Mus musculus H2-M3 – Histocompatibility 2, M region locus 3

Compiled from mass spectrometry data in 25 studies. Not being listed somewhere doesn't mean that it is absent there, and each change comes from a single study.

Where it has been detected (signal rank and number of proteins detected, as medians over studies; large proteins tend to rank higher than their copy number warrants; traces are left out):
• splenic red pulp macrophages | #1800 of 6400 (1 study)
• CD8+ T cells | #2600 of 7100 (3 studies, 1600 to 4700)
• CD4+ T cells | #2900 of 7100 (5 studies, 490 to 4500)
• spleen | #3700 of 8300 (3 studies, 2000 to 5800)
• ML-1 cells | #3400 of 7000 (1 study)
• liver sinusoidal endothelial cells | #3400 of 6500 (1 study)
• hematopoietic progenitor cells | #3600 of 6600 (1 study)
• thymus | #4200 of 8000 (1 study)
• podocytes | #4500 of 7400 (1 study)
• bone marrow inflammatory monocytes | #4400 of 6700 (1 study)
• Th2 cells | #4500 of 7200 (2 studies, 4400 to 4700)
• B cells | #4800 of 7500 (1 study)
• lymph node T cells | #4700 of 7000 (1 study)
• kidney glomerulus | #5900 of 8800 (1 study)
• lung | #6400 of 9700 (1 study)

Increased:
• allograft tumors of mouse melanoma cells grown in C57BL/6 mice; Ndufs4 knockout vs non-targeting control: 2.3× (n=4)
• spleen of C57BL/6J mice; 4 weeks vs 1 week of age: 2.1× (n=10)

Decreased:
• primary CD4+ T cells from mice transduced with a Foxk1 vector vs primary CD4+ T cells from mice transduced with an empty vector; FOXK1 overexpression vs empty vector, both activated with CD3/CD28 for 48 h: 1.8× (n=4)
• CD8+ T cells from wild-type mice; CD3/CD28 stimulation for 48 h vs not stimulated, Foxk1 knockout: 3.1× (n=4)